Protein content of normal human prostate tissue collected at autopsy [1-316 of 2529]

Histologically normal prostate taken at autopsy was pooled, digested with trypsin and profiled by label-free LC-MS/MS. The prostate consists of secretory glands embedded in a fibromuscular stroma, and its epithelium makes components of seminal fluid such as prostate-specific antigen.

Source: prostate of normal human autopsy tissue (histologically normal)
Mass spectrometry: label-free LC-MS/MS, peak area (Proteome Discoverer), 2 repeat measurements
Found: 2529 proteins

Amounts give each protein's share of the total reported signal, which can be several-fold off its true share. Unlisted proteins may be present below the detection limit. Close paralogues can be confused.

Albumin (ALB): 7.6%; Actin, aortic smooth muscle (ACTA2): 4.7%; Hemoglobin subunit beta (HBB): 3.4%; Actin, cytoplasmic 1 (ACTB): 3.2%; Transgelin (TAGLN): 2.1%; POTE ankyrin domain family member F (POTEF): 2.1%; Beta-actin-like protein 2 (ACTBL2): 1.8%; Prostate-specific antigen (KLK3): 1.7%; Hemoglobin subunit delta (HBD): 1.4%; Tropomyosin alpha-1 chain (TPM1): 1.4%; Hemoglobin subunit alpha (HBA1): 1.4%; Tropomyosin beta chain (TPM2): 1.4%; Tropomyosin alpha-4 chain (TPM4): 1.3%; Tropomyosin alpha-3 chain (TPM3): 1.3%; Cysteine and glycine-rich protein 1 (CSRP1): 1.2%; Serotransferrin (TF): 1.2%; Prostatic acid phosphatase (ACP3): 1.1%; Glyceraldehyde-3-phosphate dehydrogenase (GAPDH): 1%; Zinc-alpha-2-glycoprotein (AZGP1): 0.87%; Immunoglobulin heavy constant gamma 1 (IGHG1): 0.86%; Calponin-1 (CNN1): 0.84%; Filamin-A (FLNA): 0.72%; Heat shock 70 kDa protein 1B (HSPA1B): 0.64%; Profilin-1 (PFN1): 0.52%; Heat shock cognate 71 kDa protein (HSPA8): 0.48%; Heat shock-related 70 kDa protein 2 (HSPA2): 0.48%.
Pyruvate kinase PKM (PKM): 0.45%; Heat shock 70 kDa protein 1-like (HSPA1L): 0.44%; Heat shock 70 kDa protein 6 (HSPA6): 0.42%; Glutathione S-transferase P (GSTP1): 0.41%; POTE ankyrin domain family member I (POTEI): 0.4%; Lactotransferrin (LTF): 0.4%; Alpha-enolase (ENO1): 0.4%; Myosin light chain 6B (MYL6B): 0.39%; Macrophage migration inhibitory factor (MIF): 0.37%; Immunoglobulin heavy constant gamma 3 (IGHG3): 0.37%; Aminopeptidase N (ANPEP): 0.35%; Peptidyl-prolyl cis-trans isomerase A (PPIA): 0.35%; Superoxide dismutase [Cu-Zn] (SOD1): 0.35%; Tubulin alpha-1C chain (TUBA1C): 0.33%; Tubulin alpha-3D chain (TUBA3D): 0.33%; Pyruvate kinase PKLR (PKLR): 0.33%; Triosephosphate isomerase (TPI1): 0.32%; Hemopexin (HPX): 0.31%; 14-3-3 protein zeta/delta (YWHAZ): 0.31%; Immunoglobulin kappa constant (IGKC): 0.3%; Tubulin alpha-4A chain (TUBA4A): 0.29%; L-lactate dehydrogenase B chain (LDHB): 0.29%; Histone H2A type 1-C (H2AC6): 0.28%; Peroxiredoxin-2 (PRDX2): 0.28%; Histone H2A type 2-C (H2AC20): 0.28%; Phosphoglycerate kinase 1 (PGK1): 0.28%.
Myosin light chain kinase, smooth muscle (MYLK): 0.28%; Heat shock protein HSP 90-alpha (HSP90AA1): 0.27%; Keratin, type II cytoskeletal 8 (KRT8): 0.27%; Phosphatidylethanolamine-binding protein 1 (PEBP1): 0.26%; Peroxiredoxin-1 (PRDX1): 0.26%; Heat shock protein HSP 90-beta (HSP90AB1): 0.26%; Alpha-1-acid glycoprotein 1 (ORM1): 0.26%; Immunoglobulin heavy constant alpha 1 (IGHA1): 0.25%; Desmin (DES): 0.25%; Malate dehydrogenase, cytoplasmic (MDH1): 0.25%; Tubulin alpha-8 chain (TUBA8): 0.25%; Phosphoglycerate mutase 1 (PGAM1): 0.25%; Apolipoprotein A-I (APOA1): 0.25%; Protein S100-A9 (S100A9): 0.24%; Peroxiredoxin-6 (PRDX6): 0.24%; Endoplasmic reticulum chaperone BiP (HSPA5): 0.24%; Creatine kinase B-type (CKB): 0.23%; POTE ankyrin domain family member J (POTEJ): 0.23%; Collagen alpha-1(VI) chain (COL6A1): 0.23%; Fructose-bisphosphate aldolase A (ALDOA): 0.22%; Parkinson disease protein 7 (PARK7): 0.22%; Heat shock protein 75 kDa, mitochondrial (TRAP1): 0.22%; Vimentin (VIM): 0.22%; Collagen alpha-3(VI) chain (COL6A3): 0.21%; Sorbitol dehydrogenase (SORD): 0.21%; Alpha-actinin-1 (ACTN1): 0.2%.
Myosin light polypeptide 6 (MYL6): 0.2%; Methanethiol oxidase (SELENBP1): 0.2%; 14-3-3 protein epsilon (YWHAE): 0.2%; Malate dehydrogenase, mitochondrial (MDH2): 0.19%; Histone H4 (H4C1): 0.18%; Prolargin (PRELP): 0.18%; Immunoglobulin heavy constant gamma 2 (IGHG2): 0.17%; Alpha-actinin-4 (ACTN4): 0.17%; Heat shock protein beta-1 (HSPB1): 0.17%; Vinculin (VCL): 0.17%; Annexin A1 (ANXA1): 0.17%; Four and a half LIM domains protein 1 (FHL1): 0.17%; L-lactate dehydrogenase A chain (LDHA): 0.17%; ATP synthase F(1) complex subunit beta, mitochondrial (ATP5F1B): 0.17%; Alcohol dehydrogenase class-3 (ADH5): 0.16%; Phosphoglycerate mutase 2 (PGAM2): 0.16%; Immunoglobulin heavy constant gamma 4 (IGHG4): 0.16%; Galectin-3-binding protein (LGALS3BP): 0.16%; CD81 antigen (CD81): 0.15%; Tubulin beta-4B chain (TUBB4B): 0.15%; Tubulin beta chain (TUBB): 0.15%; Tubulin beta-2B chain (TUBB2B): 0.15%; Tubulin beta-2A chain (TUBB2A): 0.15%; Fibrinogen beta chain (FGB): 0.15%; Annexin A5 (ANXA5): 0.14%; 14-3-3 protein gamma (YWHAG): 0.14%.
L-lactate dehydrogenase C chain (LDHC): 0.14%; 14-3-3 protein beta/alpha (YWHAB): 0.14%; Collagen alpha-2(VI) chain (COL6A2): 0.14%; Elongation factor 1-alpha 1 (EEF1A1): 0.14%; Alpha-1-antitrypsin (SERPINA1): 0.14%; 14-3-3 protein theta (YWHAQ): 0.14%; Tubulin beta-6 chain (TUBB6): 0.14%; Fibrinogen gamma chain (FGG): 0.14%; 14-3-3 protein sigma (SFN): 0.13%; Galectin-1 (LGALS1): 0.13%; Tubulin beta-4A chain (TUBB4A): 0.13%; Filamin-B (FLNB): 0.13%; Caldesmon (CALD1): 0.13%; Heterogeneous nuclear ribonucleoprotein K (HNRNPK): 0.13%; 14-3-3 protein eta (YWHAH): 0.13%; Transaldolase (TALDO1): 0.12%; Filamin-C (FLNC): 0.12%; Talin-1 (TLN1): 0.12%; ATP synthase F(1) complex subunit alpha, mitochondrial (ATP5F1A): 0.12%; Aldehyde dehydrogenase 1A1 (ALDH1A1): 0.12%; Transitional endoplasmic reticulum ATPase (VCP): 0.12%; Complement C3 (C3): 0.11%; Neuroblast differentiation-associated protein AHNAK (AHNAK): 0.11%; Glutamate dehydrogenase 1, mitochondrial (GLUD1): 0.11%; Heterogeneous nuclear ribonucleoprotein D0 (HNRNPD): 0.11%; Cystatin-B (CSTB): 0.11%.
Vitamin D-binding protein (GC): 0.11%; Neutrophil defensin 3 (DEFA3): 0.11%; Immunoglobulin lambda constant 2 (IGLC2): 0.11%; Peroxiredoxin-5, mitochondrial (PRDX5): 0.11%; Peripherin (PRPH): 0.11%; Calmodulin-2 (CALM2): 0.11%; Dihydropyrimidinase-related protein 3 (DPYSL3): 0.11%; Glucose-6-phosphate isomerase (GPI): 0.1%; Gelsolin (GSN): 0.1%; Rho GDP-dissociation inhibitor 1 (ARHGDIA): 0.1%; Tubulin beta-3 chain (TUBB3): 0.1%; Keratin, type I cytoskeletal 19 (KRT19): 0.098%; Isocitrate dehydrogenase [NADP] cytoplasmic (IDH1): 0.097%; Endoplasmin (HSP90B1): 0.096%; Fructose-bisphosphate aldolase C (ALDOC): 0.095%; Phosphoglycerate kinase 2 (PGK2): 0.095%; Tetraspanin-1 (TSPAN1): 0.091%; Elongation factor 1-alpha 2 (EEF1A2): 0.086%; Large ribosomal subunit protein P2 (RPLP2): 0.086%; CD9 antigen (CD9): 0.085%; Parathymosin (PTMS): 0.084%; Liver carboxylesterase 1 (CES1): 0.084%; Annexin A2 (ANXA2): 0.084%; Progranulin (GRN): 0.083%; Protein disulfide-isomerase (P4HB): 0.08%; Dihydropyrimidinase-related protein 2 (DPYSL2): 0.08%.
Aconitate hydratase, mitochondrial (ACO2): 0.08%; Kallikrein-2 (KLK2): 0.079%; Keratin, type II cytoskeletal 7 (KRT7): 0.079%; Protein S100-A8 (S100A8): 0.077%; Immunoglobulin lambda-like polypeptide 5 (IGLL5): 0.077%; Protein-glutamine gamma-glutamyltransferase 4 (TGM4): 0.076%; Cofilin-1 (CFL1): 0.075%; Cytosolic non-specific dipeptidase (CNDP2): 0.074%; Hsc70-interacting protein (ST13): 0.074%; Carboxypeptidase E (CPE): 0.072%; Phosphoglucomutase-like protein 5 (PGM5): 0.072%; N-acetylneuraminate-9-phosphate synthase (NANS): 0.072%; Large ribosomal subunit protein P1 (RPLP1): 0.072%; Alpha-2-macroglobulin (A2M): 0.071%; Heat shock 70 kDa protein 4L (HSPA4L): 0.071%; Transforming growth factor-beta-induced protein ig-h3 (TGFBI): 0.07%; Aldehyde dehydrogenase, mitochondrial (ALDH2): 0.069%; Complement factor B (CFB): 0.069%; Septin-2 (SEPTIN2): 0.067%; Thymosin beta-4 (TMSB4X): 0.067%; Rab GDP dissociation inhibitor beta (GDI2): 0.067%; Keratin, type II cytoskeletal 79 (KRT79): 0.066%; Ubiquitin-fold modifier 1 (UFM1): 0.066%; Metallothionein-1G (MT1G): 0.065%; Decorin (DCN): 0.064%; 4-trimethylaminobutyraldehyde dehydrogenase (ALDH9A1): 0.064%.
Beta-2-glycoprotein 1 (APOH): 0.064%; Ras-related protein Rab-1A (RAB1A): 0.064%; S-methyl-5'-thioadenosine phosphorylase (MTAP): 0.064%; Ras-related protein Rab-1B (RAB1B): 0.063%; Glutamate dehydrogenase 2, mitochondrial (GLUD2): 0.063%; Adapter SH3BGRL (SH3BGRL): 0.062%; Peptidyl-prolyl cis-trans isomerase B (PPIB): 0.062%; Haptoglobin (HP): 0.061%; Thioredoxin-dependent peroxide reductase, mitochondrial (PRDX3): 0.061%; Rho-related GTP-binding protein RhoC (RHOC): 0.061%; Protein disulfide-isomerase A3 (PDIA3): 0.06%; Lysosomal alpha-glucosidase (GAA): 0.06%; Isocitrate dehydrogenase [NADP], mitochondrial (IDH2): 0.06%; Transketolase (TKT): 0.06%; Lactoylglutathione lyase (GLO1): 0.06%; Moesin (MSN): 0.059%; Prosaposin (PSAP): 0.059%; Platelet-activating factor acetylhydrolase IB subunit alpha2 (PAFAH1B2): 0.059%; Protein S100-A6 (S100A6): 0.058%; Coactosin-like protein (COTL1): 0.058%; Phosphoglucomutase-1 (PGM1): 0.058%; Heterogeneous nuclear ribonucleoprotein D-like (HNRNPDL): 0.057%; Ezrin (EZR): 0.057%; Adipogenesis regulatory factor (ADIRF): 0.057%; Fumarate hydratase, mitochondrial (FH): 0.056%; Heterogeneous nuclear ribonucleoprotein A/B (HNRNPAB): 0.056%.
60 kDa heat shock protein, mitochondrial (HSPD1): 0.056%; Complement C4-B (C4B): 0.055%; Complement C4-A (C4A): 0.055%; Small ribosomal subunit protein uS2 (RPSA): 0.055%; Aspartate aminotransferase, mitochondrial (GOT2): 0.054%; Microtubule-associated protein 1B (MAP1B): 0.054%; Proteasome activator complex subunit 1 (PSME1): 0.054%; Alpha-aminoadipic semialdehyde dehydrogenase (ALDH7A1): 0.054%; Glycogen phosphorylase, brain form (PYGB): 0.053%; Glutathione S-transferase omega-1 (GSTO1): 0.053%; CD177 antigen (CD177): 0.053%; Calreticulin (CALR): 0.052%; Fibrinogen alpha chain (FGA): 0.051%; Nucleoside diphosphate kinase B (NME2): 0.051%; Guanine nucleotide-binding protein G(t) subunit alpha-2 (GNAT2): 0.051%, seen in 1 of 2; Guanine nucleotide-binding protein subunit alpha-13 (GNA13): 0.051%, seen in 1 of 2; Guanine nucleotide-binding protein subunit alpha-12 (GNA12): 0.051%, seen in 1 of 2; Ubiquitin-ribosomal protein eS31 fusion protein (RPS27A): 0.051%; Vitronectin (VTN): 0.05%; Rho GDP-dissociation inhibitor 2 (ARHGDIB): 0.05%; Acetyl-CoA acetyltransferase, cytosolic (ACAT2): 0.05%; UDP-glucose 6-dehydrogenase (UGDH): 0.05%; Quinone oxidoreductase (CRYZ): 0.05%; Multiple PDZ domain protein (MPDZ): 0.049%, seen in 1 of 2; Plastin-2 (LCP1): 0.049%; Chloride intracellular channel protein 1 (CLIC1): 0.049%.
Collagen alpha-1(XIV) chain (COL14A1): 0.048%; Nucleoside diphosphate kinase A (NME1): 0.048%; 10 kDa heat shock protein, mitochondrial (HSPE1): 0.048%; Keratin, type II cuticular Hb5 (KRT85): 0.048%; Poly(rC)-binding protein 3 (PCBP3): 0.048%; Putative nucleoside diphosphate kinase (NME2P1): 0.048%; Clathrin heavy chain 1 (CLTC): 0.048%; Actin-related protein 3 (ACTR3): 0.048%; Biglycan (BGN): 0.047%; Annexin A6 (ANXA6): 0.047%; Serine/threonine-protein phosphatase 2A 65 kDa regulatory subunit A alpha isoform (PPP2R1A): 0.047%; Putative heat shock protein HSP 90-beta-3 (HSP90AB3P): 0.047%; Beta-2-microglobulin (B2M): 0.046%; Transforming protein RhoA (RHOA): 0.046%; Gamma-enolase (ENO2): 0.046%; Alpha-2-HS-glycoprotein (AHSG): 0.046%; Metalloproteinase inhibitor 1 (TIMP1): 0.046%; Cullin-associated NEDD8-dissociated protein 1 (CAND1): 0.046%; Ras-related C3 botulinum toxin substrate 1 (RAC1): 0.046%; Adenosylhomocysteinase (AHCY): 0.046%; Carbonyl reductase [NADPH] 1 (CBR1): 0.046%; Fibrillin-1 (FBN1): 0.045%; Myosin-11 (MYH11): 0.045%; Keratin, type I cytoskeletal 18 (KRT18): 0.045%; Brain acid soluble protein 1 (BASP1): 0.044%; Histone H2B type 1-K (H2BC12): 0.044%.
D-dopachrome decarboxylase (DDT): 0.044%; Tryptase alpha/beta-1 (TPSAB1): 0.044%; Programmed cell death 6-interacting protein (PDCD6IP): 0.044%; Septin-7 (SEPTIN7): 0.044%; Sodium/potassium-transporting ATPase subunit alpha-1 (ATP1A1): 0.043%; Heat shock 70 kDa protein 4 (HSPA4): 0.043%; Poly(rC)-binding protein 2 (PCBP2): 0.043%; NAD(P)H-hydrate epimerase (NAXE): 0.043%; Keratin, type II cytoskeletal 5 (KRT5): 0.042%; Transgelin-2 (TAGLN2): 0.042%; Alpha-1-acid glycoprotein 2 (ORM2): 0.042%; Histone H3.2 (H3C15): 0.042%, seen in 1 of 2; Histone H3.3 (H3-3A): 0.042%, seen in 1 of 2; Septin-14 (SEPTIN14): 0.042%; Endoplasmic reticulum resident protein 29 (ERP29): 0.042%; Stress-induced-phosphoprotein 1 (STIP1): 0.041%; Cytoplasmic aconitate hydratase (ACO1): 0.041%; Transmembrane protease serine 2 (TMPRSS2): 0.041%; Lipoma-preferred partner (LPP): 0.04%; Aflatoxin B1 aldehyde reductase member 2 (AKR7A2): 0.04%; Protein disulfide-isomerase A6 (PDIA6): 0.04%; Carbonyl reductase [NADPH] 3 (CBR3): 0.04%; ATP-dependent RNA helicase DDX24 (DDX24): 0.039%; Basement membrane-specific heparan sulfate proteoglycan core protein (HSPG2): 0.039%; Ras-related protein Rab-35 (RAB35): 0.039%; Ras-related protein Rab-15 (RAB15): 0.039%.
Thioredoxin domain-containing protein 17 (TXNDC17): 0.039%; Glucosamine-6-phosphate deaminase 2 (GNPDA2): 0.038%; Large ribosomal subunit protein uL5 (RPL11): 0.038%; Immunoglobulin lambda constant 7 (IGLC7): 0.038%; Proteasome subunit alpha-type 8 (PSMA8): 0.038%; Synaptopodin-2 (SYNPO2): 0.038%; Integrin beta-1 (ITGB1): 0.038%; Ras-related protein Rab-8A (RAB8A): 0.038%; Trifunctional enzyme subunit alpha, mitochondrial (HADHA): 0.038%; Histone H2A.Z (H2AZ1): 0.038%; Alpha-actinin-2 (ACTN2): 0.038%; Phosphopentomutase (PGM2): 0.038%; Ras-related protein Rab-13 (RAB13): 0.038%; Keratin, type II cytoskeletal 6A (KRT6A): 0.038%; Calpain-1 catalytic subunit (CAPN1): 0.037%; Proteasome subunit alpha type-7 (PSMA7): 0.037%; Interleukin enhancer-binding factor 2 (ILF2): 0.037%; RNA-binding motif protein, X chromosome (RBMX): 0.037%; Calpastatin (CAST): 0.037%; Keratin, type II cytoskeletal 6B (KRT6B): 0.037%; Alpha-actinin-3 (ACTN3): 0.037%; Ribonuclease inhibitor (RNH1): 0.037%; Ubiquitin-like modifier-activating enzyme 1 (UBA1): 0.037%; Guanine nucleotide-binding protein G(i) subunit alpha-2 (GNAI2): 0.037%; Ceruloplasmin (CP): 0.036%; GTP-binding nuclear protein Ran (RAN): 0.036%.
Myosin regulatory light polypeptide 9 (MYL9): 0.036%; Acid ceramidase (ASAH1): 0.036%; Acetyl-CoA acetyltransferase, mitochondrial (ACAT1): 0.036%; Large ribosomal subunit protein uL10 (RPLP0): 0.036%.

Prostate secretory proteins, including prostate-specific antigen, prostatic acid phosphatase and zinc-alpha-2-glycoprotein, rank among the top rows. Smooth-muscle proteins such as smooth muscle actin, transgelin, calponin-1, tropomyosins and filamin-A reflect the muscular stroma. Albumin, hemoglobin and immunoglobulins show the blood content of autopsy tissue.